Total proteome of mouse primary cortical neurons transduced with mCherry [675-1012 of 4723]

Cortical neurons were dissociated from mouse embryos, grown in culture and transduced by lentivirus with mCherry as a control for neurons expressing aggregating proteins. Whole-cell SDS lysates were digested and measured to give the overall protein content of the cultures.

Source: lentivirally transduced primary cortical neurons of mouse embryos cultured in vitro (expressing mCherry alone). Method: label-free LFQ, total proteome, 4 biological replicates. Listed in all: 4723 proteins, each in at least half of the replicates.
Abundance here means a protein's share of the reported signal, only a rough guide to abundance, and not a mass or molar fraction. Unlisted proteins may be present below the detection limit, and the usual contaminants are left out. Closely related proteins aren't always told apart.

rank	symbol	name	share (ppm)
675	Tomm70	Mitochondrial import receptor subunit TOM70	290
676	Sec31a	Protein transport protein Sec31A	290
677	Dnm3	Dynamin-3	290
678	Gphn	Gephyrin	290
679	Trim2	Tripartite motif-containing protein 2	290
680	Idh3g	Isocitrate dehydrogenase [NAD] subunit gamma 1, mitochondrial	290
681	Pgap1	GPI inositol-deacylase	290
682	Nid1	Nidogen-1	280
683	Srrm2	Serine/arginine repetitive matrix protein 2	280
684	Akr1b1	Aldo-keto reductase family 1 member B1	280
685	Erc1	ELKS/Rab6-interacting/CAST family member 1	280
686	Impdh2	Inosine-5'-monophosphate dehydrogenase 2	280
687	Snca	Alpha-synuclein	280
688	Snap25	Synaptosomal-associated protein 25	280
689	Eif3e	Eukaryotic translation initiation factor 3 subunit E	280
690	Ganab	Neutral alpha-glucosidase AB	280
691	Hspe1	10 kDa heat shock protein, mitochondrial	280
692	Napb	Beta-soluble NSF attachment protein	280
693	Acin1	Apoptotic chromatin condensation inducer in the nucleus	280
694	Eif3f	Eukaryotic translation initiation factor 3 subunit F	280
695	Ogt	UDP-N-acetylglucosamine--peptide N-acetylglucosaminyltransferase 110 kDa subunit	270
696	Ndufv1	NADH dehydrogenase [ubiquinone] flavoprotein 1, mitochondrial	270
697	Rap1b	Ras-related protein Rap-1b	270
698	Casp3	Caspase-3	270
699	Rbbp7	Histone-binding protein RBBP7	270
700	Pgm2l1	Glucose 1,6-bisphosphate synthase	270
701	Slc1a3	Excitatory amino acid transporter 1	270
702	Sf3b3	Splicing factor 3B subunit 3	270
703	Mpst	3-mercaptopyruvate sulfurtransferase	270
704	Gnas	Guanine nucleotide-binding protein G(s) subunit alpha isoforms short	270
705	Psmd7	26S proteasome non-ATPase regulatory subunit 7	270
706	Cox5b	Cytochrome c oxidase subunit 5B, mitochondrial	270
707	Csnk2a2	Casein kinase II subunit alpha'	270
708	Srrt	Serrate RNA effector molecule homolog	270
709	Dhrs1	Dehydrogenase/reductase SDR family member 1	270
710	Sod2	Superoxide dismutase [Mn], mitochondrial	260
711	Arcn1	Coatomer subunit delta	260
712	Acsl4	Long-chain-fatty-acid--CoA ligase 4	260
713	Myl12b/Myl9	Myosin regulatory light chain 12B	260
714	Rtn3	Reticulon-3	260
715	Dip2c	Dip2c protein	260
716	Mark3	MAP/microtubule affinity-regulating kinase 3	260
717	Ddx46	Probable ATP-dependent RNA helicase DDX46	260
718	Adap1	ArfGAP with dual PH domains 1	260
719	Gda	Guanine deaminase	260
720	Tfrc	Transferrin receptor protein 1	260
721	Ak1	Adenylate kinase isoenzyme 1	260
722	Uqcrq	Cytochrome b-c1 complex subunit 8	260
723	Gpc4	Glypican-4	260
724	Ndufa4	Cytochrome c oxidase subunit NDUFA4	260
725	Atxn10	Ataxin-10	260
726	H2bu2/H2bc26/H2bc21	H2B.U histone 2	260
727	Arhgef7	Rho guanine nucleotide exchange factor 7	260
728	Uso1	General vesicular transport factor p115	260
729	Mcm2	DNA replication licensing factor MCM2	260
730	Dst	Dystonin	250
731	Elob	Elongin-B	250
732	St13	Hsc70-interacting protein	250
733	Nrxn1	Neurexin-1	250
734	Eif4g2	Eukaryotic translation initiation factor 4 gamma 2	250
735	Por	NADPH--cytochrome P450 reductase	250
736	Pgd	6-phosphogluconate dehydrogenase, decarboxylating	250
737	Pafah1b2	Platelet-activating factor acetylhydrolase IB subunit alpha2	250
738	Psmd6	26S proteasome non-ATPase regulatory subunit 6	250
739	Psap	Prosaposin	250
740	Smc4	Structural maintenance of chromosomes protein 4	250
741	Anxa6	Annexin A6	250
742	Gart	Trifunctional purine biosynthetic protein adenosine-3	250
743	Ahcyl1	S-adenosylhomocysteine hydrolase-like protein 1	250
744	Tars1	Threonine--tRNA ligase 1, cytoplasmic	250
745	Ppfia3	Liprin-alpha-3	250
746	Sfxn1	Sideroflexin-1	250
747	Ddah2	Putative hydrolase DDAH2	250
748	Fau	Ubiquitin-like FUBI-ribosomal protein eS30 fusion protein	250
749	Wasf1	Actin-binding protein WASF1	250
750	Cxadr	Coxsackievirus and adenovirus receptor homolog	250
751	Cnot1	CCR4-NOT transcription complex subunit 1	250
752	Tmsb4x	Thymosin beta-4	250
753	Rrbp1	Ribosome-binding protein 1	250
754	Pde2a	cGMP-dependent 3',5'-cyclic phosphodiesterase	240
755	Pdia4	Protein disulfide-isomerase A4	240
756	Akr1a1	Aldo-keto reductase family 1 member A1	240
757	C1qbp	Complement component 1 Q subcomponent-binding protein, mitochondrial	240
758	Psma1	Proteasome subunit alpha type-1	240
759	Lasp1	LIM and SH3 domain protein 1	240
760	Cbx3	Chromobox protein homolog 3	240
761	Abce1	ATP-binding cassette sub-family E member 1	240
762	Atp6v1c1	V-type proton ATPase subunit C 1	240
763	Gpsm1	G-protein-signaling modulator 1	240
764	Gatad2b	Transcriptional repressor p66-beta	240
765	Kif3b	Kinesin-like protein KIF3B	240
766	Map4k4	Mitogen-activated protein kinase kinase kinase kinase 4	240
767	Ptbp2	Polypyrimidine tract-binding protein 2	240
768	Trim3	Tripartite motif-containing protein 3	240
769	Homer1	Homer protein homolog 1	240
770	Wdr37	WD repeat-containing protein 37	240
771	Srp68	Signal recognition particle subunit SRP68	240
772	Gm15800		240
773	Spock1	Testican-1	240
774	Smarcc2	SWI/SNF complex subunit SMARCC2	240
775	Ap1m1	AP-1 complex subunit mu-1	240
776	Atp6v0d1	V-type proton ATPase subunit d 1	240
777	Eif3d	Eukaryotic translation initiation factor 3 subunit D	240
778	Wars1	Tryptophan--tRNA ligase, cytoplasmic	240
779	Afdn	Afadin	240
780	Ktn1	Kinectin 1	240
781	Kars	Lysine--tRNA ligase	240
782	Mycbp2	E3 ubiquitin-protein ligase MYCBP2	230
783	Amph	Amphiphysin	230
784	Dhx30	ATP-dependent RNA helicase DHX30	230
785	Rab3a	Ras-related protein Rab-3A	230
786	Pspc1	Paraspeckle component 1	230
787	Got1	Aspartate aminotransferase, cytoplasmic	230
788	Safb	Scaffold attachment factor B1	230
789	Cyria	CYFIP-related Rac1 interactor A	230
790	Ranbp1	Ran-specific GTPase-activating protein	230
791	Ivd	Isovaleryl-CoA dehydrogenase, mitochondrial	230
792	Fxr1	RNA-binding protein FXR1	230
793	Znf512	Zinc finger protein 512	230
794	Hpcal1	Hippocalcin-like protein 1	230
795	Bzw2	eIF5-mimic protein 1	230
796	Cox4i1	Cytochrome c oxidase subunit 4 isoform 1, mitochondrial	230
797	Eif4g3	Eukaryotic translation initiation factor 4 gamma 3	230
798	Ctsb	Cathepsin B	230
799	Aldh5a1	Succinate-semialdehyde dehydrogenase, mitochondrial	230
800	Hsdl1	Inactive hydroxysteroid dehydrogenase-like protein 1	230
801	Sdcbp	Syntenin-1	230
802	Ppid	Peptidyl-prolyl cis-trans isomerase D	230
803	Rpn2	Dolichyl-diphosphooligosaccharide--protein glycosyltransferase subunit 2	230
804	Ndufs2	NADH dehydrogenase [ubiquinone] iron-sulfur protein 2, mitochondrial	230
805	Ppp3cb	Serine/threonine-protein phosphatase 2B catalytic subunit beta isoform	230
806	Dclk2	Serine/threonine-protein kinase DCLK2	230
807	Sar1a	Small COPII coat GTPase SAR1A	230
808	Psma5	Proteasome subunit alpha type-5	230
809	Ahsa1	Activator of 90 kDa heat shock protein ATPase homolog 1	230
810	Hdlbp	Vigilin	230
811	Ppp3r1	Calcineurin subunit B type 1	230
812	Ezr	Ezrin	230
813	Ptprs	Receptor-type tyrosine-protein phosphatase S	230
814	Atl1	Atlastin-1	230
815	Nova2	RNA-binding protein Nova-2	230
816	Dlg3	Disks large homolog 3	230
817	Adh5	Alcohol dehydrogenase class-3	230
818	Rdh11	Retinol dehydrogenase 11	220
819	Epb41l3	Band 4.1-like protein 3	220
820	Gpd1l	Glycerol-3-phosphate dehydrogenase 1-like protein	220
821	Dip2b	Disco-interacting protein 2 homolog B	220
822	Arhgap1	Rho GTPase-activating protein 1	220
823	Prkra	Interferon-inducible double-stranded RNA-dependent protein kinase activator A	220
824	Purb	Transcriptional regulator protein Pur-beta	220
825	RTRAF	RNA transcription, translation and transport factor protein	220
826	Ndufa10	NADH dehydrogenase [ubiquinone] 1 alpha subcomplex subunit 10, mitochondrial	220
827	Marcksl1	MARCKS-related protein	220
828	Plcb1	1-phosphatidylinositol 4,5-bisphosphate phosphodiesterase beta-1	220
829	Ppp1r9b	Neurabin-2	220
830	Pea15	Astrocytic phosphoprotein PEA-15	220
831	Cacybp	Calcyclin-binding protein	220
832	Rpl38	Large ribosomal subunit protein eL38	220
833	Ncoa5	Nuclear receptor coactivator 5	220
834	Septin2	Septin-2	220
835	Hnrnpul1	Heterogeneous nuclear ribonucleoprotein U-like protein 1	220
836	Negr1	Neuronal growth regulator 1	220
837	Clta	Clathrin light chain A	220
838	Stmn2	Stathmin-2	220
839	Erlin2	Erlin-2	220
840	Map1lc3a	Microtubule-associated protein 1 light chain 3 alpha	220
841	Nipsnap1	Protein NipSnap homolog 1	220
842	Lonp1	Lon protease homolog, mitochondrial	220
843	Gria2	Glutamate receptor 2	220
844	Snx3	Sorting nexin-3	220
845	Slc3a2	Amino acid transporter heavy chain SLC3A2	220
846	Acadl	Long-chain specific acyl-CoA dehydrogenase, mitochondrial	220
847	Bin1	Myc box-dependent-interacting protein 1	220
848	Prmt5	Protein arginine N-methyltransferase 5	220
849	Ndufa8	NADH dehydrogenase [ubiquinone] 1 alpha subcomplex subunit 8	210
850	Hspa12a	Heat shock 70 kDa protein 12A	210
851	Bzw1	eIF5-mimic protein 2	210
852	Serpine2	Glia-derived nexin	210
853	Zc2hc1a	Zinc finger C2HC domain-containing protein 1A	210
854	Map2k1	Dual specificity mitogen-activated protein kinase kinase 1	210
855	Prkca	Protein kinase C alpha type	210
856	Eif5b	Eukaryotic translation initiation factor 5B	210
857	Cnrip1	CB1 cannabinoid receptor-interacting protein 1	210
858	Clasp1	CLIP-associating protein 1	210
859	Ccar2	Cell cycle and apoptosis regulator protein 2	210
860	Znf326	DBIRD complex subunit ZNF326	210
861	Prkar1a	cAMP-dependent protein kinase type I-alpha regulatory subunit	210
862	Epb41l5	Band 4.1-like protein 5	210
863	Psma3	Proteasome subunit alpha type-3	210
864	Pdcd6ip	Programmed cell death 6-interacting protein	210
865	Nxf1	Nuclear RNA export factor 1	210
866	Cpsf6	Cleavage and polyadenylation specificity factor subunit 6	210
867	Srsf10	Serine/arginine-rich splicing factor 10	210
868	Pdia6	Protein disulfide-isomerase A6	210
869	Lancl2	LanC-like protein 2	210
870	Samm50	Sorting and assembly machinery component 50 homolog	210
871	Brsk1	Serine/threonine-protein kinase BRSK1	210
872	Qars1	Glutamine--tRNA ligase	210
873	Agk	Acylglycerol kinase, mitochondrial	210
874	Plxna4	Plexin-A4	210
875	U2surp	U2 snRNP-associated SURP motif-containing protein	210
876	Ubtf	Nucleolar transcription factor 1	210
877	Raly	RNA-binding protein Raly	200
878	Son	Protein SON	200
879	Opcml	Opioid binding protein/cell adhesion molecule-like	200
880	Nme1	Nucleoside diphosphate kinase A	200
881	Pabpc4	Polyadenylate-binding protein	200
882	Ddx23	Probable ATP-dependent RNA helicase DDX23	200
883	Ap2s1	AP-2 complex subunit sigma	200
884	Fyn	Tyrosine-protein kinase Fyn	200
885	Snrpd2	Small nuclear ribonucleoprotein Sm D2	200
886	Dbnl	Drebrin-like protein	200
887	Arhgap35	Rho GTPase-activating protein 35	200
888	Ppp2r5d	Serine/threonine-protein phosphatase 2A 56 kDa regulatory subunit	200
889	Mcm5	DNA replication licensing factor MCM5	200
890	Napg	Gamma-soluble NSF attachment protein	200
891	Gdap1	Ganglioside-induced differentiation-associated protein 1	200
892	Gpc1	Glypican-1	200
893	Aacs	Acetoacetyl-CoA synthetase	200
894	Ndufa6	NADH dehydrogenase [ubiquinone] 1 alpha subcomplex subunit 6	200
895	Sh3gl2	Endophilin-A1	200
896	Plaa	Phospholipase A-2-activating protein	200
897	Abcd3	ATP-binding cassette sub-family D member 3	200
898	Atxn2l	Ataxin-2-like protein	200
899	Etfb	Electron transfer flavoprotein subunit beta	200
900	Mtcl3	Microtubule cross-linking factor 3	200
901	Nrdc	Nardilysin	200
902	Hspa1a/Hspa1b	Heat shock 70 kDa protein 1A	200
903	Ttll12	Tubulin--tyrosine ligase-like protein 12	200
904	Rcc2	Protein RCC2	200
905	Gtf2i	General transcription factor II-I	200
906	Pnn	Pinin	200
907	Nup155	Nuclear pore complex protein Nup155	200
908	FAM120A	Constitutive coactivator of PPAR-gamma-like protein 1	200
909	Ggt7	Glutathione hydrolase 7	200
910	Prrc2c	Protein PRRC2C	200
911	Usp7	Ubiquitin carboxyl-terminal hydrolase 7	200
912	Gdpd1	Lysophospholipase D GDPD1	200
913	Rbmxl1	RNA binding motif protein, X-linked-like-1	200
914	Ap1b1	AP complex subunit beta	200
915	Pip4k2b	Phosphatidylinositol 5-phosphate 4-kinase type-2 beta	200
916	Elp3	Elongator complex protein 3	190
917	Ndufa12	NADH dehydrogenase [ubiquinone] 1 alpha subcomplex subunit 12	190
918	Sec23a	Protein transport protein Sec23A	190
919	Trap1	Heat shock protein 75 kDa, mitochondrial	190
920	Mta1	Metastasis associated 1	190
921	Syn3	Synapsin-3	190
922	Ddb1	DNA damage-binding protein 1	190
923	Ndrg2	Protein NDRG2	190
924	Psmb5	Proteasome subunit beta type-5	190
925	Sbf1	Myotubularin-related protein 5	190
926	Ccdc88a	Girdin	190
927	Snrpd3	Small nuclear ribonucleoprotein Sm D3	190
928	Arl8a	ADP-ribosylation factor-like protein 8A	190
929	Eno2	Gamma-enolase	190
930	Acaa2	3-ketoacyl-CoA thiolase, mitochondrial	190
931	Mcm3	DNA replication licensing factor MCM3	190
932	Atad1	Outer mitochondrial transmembrane helix translocase	190
933	Eif3m	Eukaryotic translation initiation factor 3 subunit M	190
934	Cops4	COP9 signalosome complex subunit 4	190
935	Nup210	Nuclear pore membrane glycoprotein 210	190
936	Lrrc47	Leucine-rich repeat-containing protein 47	190
937	Dlg4	Disks large homolog 4	190
938	Kras	GTPase KRas	190
939	Stx1a	Syntaxin-1A	190
940	Pacs1	Phosphofurin acidic cluster sorting protein 1	190
941	Srsf5	Serine/arginine-rich splicing factor 5	190
942	Sec22b	Vesicle-trafficking protein SEC22b	190
943	Nwd2	NACHT and WD repeat domain-containing protein 2	190
944	Gatd3	Glutamine amidotransferase-like class 1 domain-containing protein 3, mitochondrial	190
945	Ntm	Neurotrimin	190
946	Ndufs3	NADH dehydrogenase [ubiquinone] iron-sulfur protein 3, mitochondrial	190
947	Ptbp1	Polypyrimidine tract-binding protein 1	190
948	Tmod2	Tropomodulin-2	190
949	Pgls	6-phosphogluconolactonase	190
950	Lypla2	Acyl-protein thioesterase 2	180
951	Atrx	Transcriptional regulator ATRX	180
952	Erc2	ERC protein 2	180
953	Ap1g1	AP-1 complex subunit gamma-1	180
954	Syp	Synaptophysin	180
955	Atp6v0c	V-type proton ATPase 16 kDa proteolipid subunit c	180
956	Ckmt1	Creatine kinase U-type, mitochondrial	180
957	Gpm6b	Neuronal membrane glycoprotein M6-b	180
958	Shank2	SH3 and multiple ankyrin repeat domains protein 2	180
959	Atic	Bifunctional purine biosynthesis protein ATIC	180
960	Dnmt3a	DNA (cytosine-5)-methyltransferase 3A	180
961	Pak2	Serine/threonine-protein kinase PAK 2	180
962	Tuba4a	Tubulin alpha-4A chain	180
963	Cisd1	CDGSH iron-sulfur domain-containing protein 1	180
964	Aco1	Cytoplasmic aconitate hydratase	180
965	Hnrnph3	Heterogeneous nuclear ribonucleoprotein H3	180
966	Tnpo2	Transportin-2	180
967	Ranbp2	E3 SUMO-protein ligase RanBP2	180
968	Ap3m2	AP-3 complex subunit mu-2	180
969	Sorl1	Sortilin-related receptor	180
970	Chd2	Chromodomain-helicase-DNA-binding protein 2	180
971	Cpne8	Copine-8	180
972	Srm	Spermidine synthase	180
973	Hnrnpdl	Heterogeneous nuclear ribonucleoprotein D-like	180
974	Rangap1	Ran GTPase-activating protein 1	180
975	Dcakd	Dephospho-CoA kinase domain-containing protein	180
976	Dock7	Dedicator of cytokinesis protein 7	180
977	Vat1	Synaptic vesicle membrane protein VAT-1 homolog	180
978	Cd200	OX-2 membrane glycoprotein	180
979	Wdr82	WD repeat-containing protein 82	180
980	Mtch1	Mitochondrial carrier homolog 1	180
981	Pfkl	ATP-dependent 6-phosphofructokinase, liver type	180
982	Ipo9	Importin-9	180
983	Aimp2	Aminoacyl tRNA synthase complex-interacting multifunctional protein 2	180
984	Arf5	ADP-ribosylation factor 5	180
985	Tagln3	Transgelin-3	180
986	Mvd	Diphosphomevalonate decarboxylase	180
987	Fsd1	Fibronectin type III and SPRY domain-containing protein 1	180
988	Acadsb	Short/branched chain specific acyl-CoA dehydrogenase, mitochondrial	180
989	Fmr1	Fragile X messenger ribonucleoprotein 1	180
990	Neo1	Neogenin	180
991	Eif5	Eukaryotic translation initiation factor 5	180
992	Palm	Paralemmin-1	170
993	Gdap1l1	Ganglioside-induced differentiation-associated protein 1-like 1	170
994	Nudt21	Cleavage and polyadenylation specificity factor subunit 5	170
995	Uba2	SUMO-activating enzyme subunit 2	170
996	Epm2aip1	EPM2A-interacting protein 1	170
997	Tbcb	Tubulin-folding cofactor B	170
998	Trim46	Tripartite motif-containing protein 46	170
999	Myo6	Unconventional myosin-VI	170
1000	Pitpna	Phosphatidylinositol transfer protein alpha isoform	170
1001	Nup93	Nuclear pore complex protein Nup93	170
1002	Alyref/Alyref2	THO complex subunit 4	170
1003	Slit1	Slit homolog 1 protein	170
1004	Ergic1	Endoplasmic reticulum-Golgi intermediate compartment protein 1	170
1005	Agap3	Arf-GAP with GTPase, ANK repeat and PH domain-containing protein 3	170
1006	Camk2g	Calcium/calmodulin-dependent protein kinase type II subunit gamma	170
1007	Acaa1a/Acaa1b	3-ketoacyl-CoA thiolase A, peroxisomal	170
1008	Mcm4	DNA replication licensing factor MCM4	170
1009	Psma6	Proteasome subunit alpha type-6	170
1010	Nf1	Neurofibromin	170
1011	Nes	Nestin	170
1012	Khdrbs3	KH domain-containing, RNA-binding, signal transduction-associated protein 3	170